**FAS-associated factor 2 (Faf2), Mus musculus [Q3TDN2] (entries 1 to 177 of 355)**

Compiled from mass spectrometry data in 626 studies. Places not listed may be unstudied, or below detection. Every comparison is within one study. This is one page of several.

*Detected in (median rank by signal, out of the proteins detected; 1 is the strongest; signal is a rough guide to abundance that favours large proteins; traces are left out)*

* dentate gyrus — no. 240 of 4700 (1 study)
* granulosa cells — no. 530 of 3200 (1 study)
* colon epithelium (Mus musculus with Citrobacter rodentium) — no. 740 of 6300 (1 study)
* cerebral microvessels — no. 450 of 2300 (1 study)
* nucleus pulposus — no. 640 of 4300 (1 study)
* proximal colon — no. 800 of 5900 (1 study)
* distal colon — no. 830 of 6000 (1 study)
* induced regulatory T cells — no. 670 of 3800 (1 study)
* ileum — no. 860 of 6100 (1 study)
* lung fibroblasts — no. 940 of 7100 (1 study)
* activated CD4+ T cells — no. 770 of 4600 (2 studies, 620 to 920)
* liver-recruited macrophages — no. 790 of 4600 (1 study)
* round spermatids — no. 940 of 6100 (2 studies, 760 to 1100)
* pericytes — no. 890 of 5000 (1 study)
* hippocampal neurons — no. 1100 of 7300 (2 studies, 1000 to 1200)
* pulmonary artery smooth muscle cells — no. 610 of 2200 (1 study)
* lymph node fibroblastic reticular cells — no. 690 of 2800 (1 study)
* gonadal white adipocytes — no. 1200 of 7600 (1 study)
* LM3 cells — no. 1000 of 5800 (1 study)
* testis — no. 1000 of 5200 (9 studies, middle half 850 to 1000)
* Neuro-2a cells — no. 1000 of 5200 (4 studies, 910 to 1200)
* alveolar type 2 cells — no. 880 of 3700 (1 study)
* fibroblasts — no. 1200 of 6400 (2 studies, 960 to 1400)
* astrocytes — no. 1200 of 6800 (2 studies, 1100 to 1300)
* pancreatic islets — no. 1100 of 5700 (6 studies, 680 to 1400)
* pancreatic epithelial cells — no. 1100 of 5400 (1 study)
* Paneth cells (Mus musculus with Salmonella enterica) — no. 1000 of 4600 (1 study)
* mixed forebrain culture — no. 910 of 3300 (1 study)
* Th17 cells — no. 1100 of 4600 (2 studies, 940 to 1200)
* intestinal crypt (Paneth cell-enriched) — no. 500 of 1000 (1 study)
* intestinal epithelial cells — no. 1400 of 7300 (1 study)
* small cell lung cancer cells — no. 1200 of 5700 (1 study)
* podocytes — no. 1200 of 5500 (2 studies, 1100 to 1300)
* Paneth cells — no. 1100 of 4600 (1 study)
* MEF cells — no. 1200 of 5100 (1 study)
* primary myoblasts — no. 1200 of 5000 (2 studies, 870 to 1500)
* E0771 cells — no. 1300 of 6000 (1 study)
* primary neurons — no. 1600 of 9200 (1 study)
* spinal cord stem cell cultures — no. 1200 of 4900 (1 study)
* activated B cells — no. 1500 of 7800 (2 studies, 1200 to 1800)
* colon epithelial cells — no. 1200 of 4700 (5 studies, 740 to 1300)
* MutuDC cells — no. 1400 of 6400 (1 study)
* cultured microglia — no. 1400 of 7000 (1 study)
* calvarial osteoblasts — no. 1200 of 4800 (1 study)
* reprogrammed hepatocytes — no. 1100 of 3800 (1 study)
* cortical thymic epithelial cells — no. 940 of 2900 (1 study)
* embryonic fibroblasts — no. 1200 of 4800 (26 studies, middle half 1000 to 1400)
* cardiac outflow tract — no. 1400 of 6200 (1 study)
* embryo head — no. 1600 of 7400 (1 study)
* gastric epithelial cells — no. 1200 of 4400 (1 study)
* retinal progenitor cells — no. 1300 of 4700 (1 study)
* oocytes — no. 1100 of 3600 (4 studies, 890 to 2300)
* forebrain — no. 1600 of 7600 (1 study)
* jejunum — no. 1600 of 6700 (2 studies, 1300 to 1800)
* KP-1 cells — no. 1200 of 3600 (1 study)
* cortical astrocytes — no. 1600 of 6500 (1 study)
* adipose tissue — no. 1600 of 6500 (1 study)
* pancreas — no. 1700 of 7400 (2 studies, 1200 to 2100)
* bone marrow pro/pre-B cells — no. 1300 of 4200 (1 study)
* circle of Willis — no. 1200 of 4000 (1 study)
* NCU10K cells — no. 1200 of 3600 (1 study)
* pluripotent stem cells — no. 1600 of 7000 (1 study)
* γδT17 cells — no. 1500 of 6100 (1 study)
* spinal cord macrophages — no. 1800 of 8400 (1 study)
* 3T3-L1 adipocytes — no. 1100 of 3000 (1 study)
* splenic red pulp macrophages — no. 1600 of 6400 (1 study)
* Y1 cells — no. 1200 of 3400 (1 study)
* ovary — no. 1700 of 6900 (2 studies, 1400 to 1900)
* stomach — no. 1800 of 7700 (3 studies, 1100 to 2000)
* B16 cells — no. 1500 of 5600 (1 study)
* brain endothelial cells — no. 1300 of 4300 (5 studies, 1300 to 1400)
* cardiac endothelial cells — no. 950 of 2100 (1 study)
* NSC-34 cells — no. 1600 of 6300 (1 study)
* naive CD4+ T cells — no. 1300 of 3800 (3 studies, 1000 to 1400)
* MH22a cells — no. 1700 of 6300 (1 study)
* spermatocytes — no. 1800 of 7000 (1 study)
* cancer-associated fibroblasts — no. 1600 of 5500 (1 study)
* small intestine epithelium — no. 1400 of 4200 (2 studies, 1200 to 1500)
* embryonic cerebral cortex — no. 1600 of 6200 (2 studies, 1200 to 2000)
* thoracic aorta — no. 1900 of 7900 (1 study)
* neural stem cells — no. 1300 of 4000 (3 studies, 930 to 3800)
* primary hepatocytes — no. 1500 of 4900 (2 studies)
* C2C12 myotubes — no. 1300 of 3700 (4 studies, 600 to 1900)
* lens fiber cells — no. 1000 of 2300 (1 study)
* intestinal villus — no. 680 of 1000 (1 study)
* C2C12 cells — no. 1700 of 6100 (2 studies, 1200 to 2100)
* muscle stem cells — no. 1600 of 5900 (2 studies, 1600 to 1700)
* T cells — no. 1500 of 5100 (4 studies, 1000 to 2100)
* lung adenocarcinoma cells — no. 1600 of 5500 (1 study)
* sperm — no. 1500 of 4600 (2 studies, 1200 to 1700)
* AML12 cells — no. 1400 of 4100 (3 studies, 1300 to 1500)
* hypothalamus — no. 1800 of 6700 (4 studies, 1400 to 2400)
* aortic arch — no. 900 of 1700 (1 study)
* spleen B cells — no. 1700 of 5900 (2 studies, 1600 to 1800)
* CD8+ T cells — no. 1800 of 6600 (13 studies, middle half 1600 to 2000)
* bEnd.3 cells — no. 1600 of 5300 (2 studies, 1400 to 1800)
* B16-F10 cells — no. 1900 of 7400 (1 study)
* microglia — no. 1700 of 5600 (10 studies, middle half 1600 to 2000)
* paw skin — no. 1900 of 6900 (2 studies, 1800 to 1900)
* lacrimal gland — no. 850 of 1500 (1 study)
* B cells — no. 1800 of 6800 (2 studies, 1400 to 2300)
* thymus — no. 2000 of 7800 (3 studies)
* head — no. 1700 of 5800 (1 study)
* tenocytes — no. 1800 of 6200 (1 study)
* aortic root — no. 1100 of 2400 (1 study)
* neural retina — no. 1800 of 6200 (2 studies, 1600 to 1900)
* liver sinusoidal endothelial cells — no. 1800 of 6500 (1 study)
* CLU177 cells — no. 1500 of 4100 (1 study)
* dorsal root ganglion — no. 2000 of 7900 (3 studies, 1800 to 2200)
* osteoclasts — no. 1300 of 3400 (1 study)
* hepatoma cells — no. 2100 of 8600 (1 study)
* retina — no. 1600 of 4500 (11 studies, middle half 1500 to 1600)
* cecal submucosal edema — no. 1100 of 2100 (1 study)
* Hepa 1-6 cells — no. 1800 of 6100 (2 studies, 1700 to 1900)
* spermatogonia — no. 1800 of 5900 (2 studies, 1400 to 2200)
* mast cells — no. 1900 of 6600 (1 study)
* gonadal adipose tissue — no. 1900 of 6400 (1 study)
* natural killer cells — no. 1600 of 4600 (2 studies, 1400 to 1800)
* cerebellum — no. 1800 of 6000 (7 studies, 1300 to 4100)
* NIH-3T3 cells — no. 1600 of 4900 (7 studies, 1300 to 2100)
* ML-1 cells — no. 2000 of 7000 (1 study)
* corpus callosum — no. 1700 of 5100 (2 studies, 1600 to 1800)
* cultured hippocampal neurons — no. 1600 of 4400 (1 study)
* cortical neurons (Mus musculus with West Nile virus) — no. 1600 of 4800 (1 study)
* thalamus — no. 2200 of 8800 (1 study)
* glomeruli — no. 2300 of 9700 (1 study)
* kidney glomerulus — no. 2200 of 8800 (1 study)
* kidney medullary cells — no. 1500 of 4200 (1 study)
* large intestine — no. 2000 of 7300 (1 study)
* epididymal white adipose tissue — no. 1800 of 5500 (4 studies, 1600 to 2400)
* sciatic nerve — no. 1900 of 6400 (5 studies, 1600 to 2900)
* mesangial cells — no. 1400 of 3500 (1 study)
* tendon — no. 1300 of 3000 (2 studies, 1300 to 1400)
* cortical neurons — no. 1800 of 5500 (7 studies, 1300 to 2100)
* colon — no. 1500 of 3900 (9 studies, middle half 1400 to 1900)
* lung tumor-derived cells — no. 1000 of 1800 (1 study)
* KPK cells — no. 1500 of 3700 (1 study)
* BV-2 cells — no. 1900 of 6100 (4 studies, 1700 to 2600)
* abscess interface (Mus musculus with Staphylococcus aureus) — no. 1200 of 2200 (1 study)
* liver — no. 1800 of 5100 (75 studies, middle half 1400 to 2000)
* cecum — no. 1600 of 4200 (1 study)
* intestinal organoids — no. 1700 of 4600 (3 studies, 1100 to 1800)
* brainstem — no. 1800 of 5000 (2 studies, 1700 to 1900)
* pancreatic cancer cells — no. 2100 of 7100 (1 study)
* iKras PDAC cells — no. 1800 of 5100 (1 study)
* immortalized bone marrow-derived macrophages — no. 1900 of 5700 (2 studies, 1800 to 2000)
* peritoneal macrophages — no. 2100 of 6800 (1 study)
* bone marrow-derived macrophages — no. 1800 of 5100 (11 studies, middle half 1600 to 2100)
* brown adipose tissue — no. 1700 of 4600 (9 studies, middle half 1300 to 1900)
* lens — no. 1400 of 3100 (2 studies, 1300 to 1600)
* anterior presomitic mesoderm — no. 2200 of 7500 (1 study)
* Hoxb8-derived macrophages — no. 1800 of 5100 (2 studies, 1500 to 2200)
* macrophages — no. 1900 of 5500 (2 studies, 1400 to 2400)
* kidney tubules — no. 2000 of 6100 (2 studies, 1700 to 2300)
* spinal cord neural stem cells — no. 1900 of 5400 (1 study)
* IMG microglial cells — no. 2300 of 7700 (2 studies, 2200 to 2400)
* LLC cells — no. 1900 of 5500 (1 study)
* inhibitory forebrain neurons — no. 1600 of 3800 (1 study)
* liver endothelial cells — no. 1700 of 4100 (1 study)
* colon (Mus musculus with Citrobacter rodentium) — no. 1800 of 4700 (1 study)
* J774A.1 cells — no. 2000 of 5900 (1 study)
* CD4+ T cells — no. 2100 of 6600 (8 studies, middle half 1600 to 2500)
* skin fibroblasts — no. 1900 of 5400 (1 study)
* glomerular endothelial cells — no. 1700 of 4000 (1 study)
* heart left ventricle — no. 1900 of 5100 (2 studies, 1500 to 2300)
* EpH4 cells — no. 1100 of 1800 (1 study)
* gastruloids — no. 1900 of 5000 (1 study)
* spleen — no. 2100 of 6300 (12 studies, middle half 1700 to 2300)
* lung — no. 2100 of 6000 (16 studies, middle half 1700 to 2400)
* muscle satellite cells — no. 1400 of 2700 (1 study)
* subcutaneous adipose tissue — no. 2200 of 6200 (2 studies, 1900 to 2500)
* activated splenocytes — no. 1900 of 5000 (1 study)
* cytotoxic T cells — no. 2200 of 6600 (5 studies, 1600 to 2500)
* hematopoietic progenitor cells — no. 2200 of 6600 (1 study)
* subcutaneous white adipose tissue — no. 2200 of 6100 (3 studies, 2100 to 2300)
* blastocyst — no. 1900 of 4400 (3 studies, 1200 to 1900)
* tail tendon — no. 1300 of 2300 (1 study)